Title: Escherichia coli etk, Tyrosine-protein kinase etk

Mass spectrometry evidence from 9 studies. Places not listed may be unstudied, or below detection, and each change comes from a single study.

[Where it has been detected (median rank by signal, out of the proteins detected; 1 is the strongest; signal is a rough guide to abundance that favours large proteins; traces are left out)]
  cultured cells; no. 1300 of 2500 (3 studies, 900 to 1500)
  biofilm; no. 1500 of 2500 (1 study)
  cultured cells (Escherichia coli with Escherichia virus T7); no. 1700 of 2700 (1 study)
  SNU-C5 cells (Homo sapiens with Escherichia coli); no. 4400 of 9100 (1 study)

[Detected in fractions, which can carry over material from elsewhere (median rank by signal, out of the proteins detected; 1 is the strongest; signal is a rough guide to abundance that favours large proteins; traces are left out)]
  cultured cells, membrane vesicles, gradient fraction 4; no. 320 of 2000 (1 study)
  cultured cells, membrane vesicles, gradient fraction 3; no. 320 of 1600 (1 study)
  cultured cells, membrane vesicles, gradient fraction 5; no. 370 of 2000 (1 study)
  cultured cells, membrane vesicles, gradient fraction 6; no. 450 of 2000 (1 study)
  cultured cells, membranes; no. 480 of 2000 (1 study)
  cultured cells, membrane vesicles, gradient fraction 7; no. 540 of 2000 (1 study)
  cultured cells, protein aggregates; no. 610 of 2400 (1 study)
  cultured cells, membrane vesicles, gradient fraction 11; no. 540 of 1900 (1 study)

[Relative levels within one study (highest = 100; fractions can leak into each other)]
  fractions of cultured cells: membrane vesicles, gradient fraction 4 100, membrane vesicles, gradient fraction 3 88, membrane vesicles, gradient fraction 5 81, membrane vesicles, gradient fraction 2 64, down to membrane vesicles 35

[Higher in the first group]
  EPEC-1 infection (2 h) vs uninfected, in human SNU-C5 colorectal cancer cells: 48x (n=2)
  EPEC-2 infection (2 h) vs uninfected, in human SNU-C5 colorectal cancer cells: 43x (n=2)
  EPEC-1 TirAA infection (2 h) vs uninfected, in human SNU-C5 colorectal cancer cells: 60x (n=2)

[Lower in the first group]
  lon E240K suppressor vs rnpA49 parent, both at 30 C, in Escherichia coli K-12 MG1655 cultures: 1.5x (n=2)
  5x rnpA49 amplification vs rnpA49 parent, both at 30 C, in Escherichia coli K-12 MG1655 cultures: 1.4x (n=2)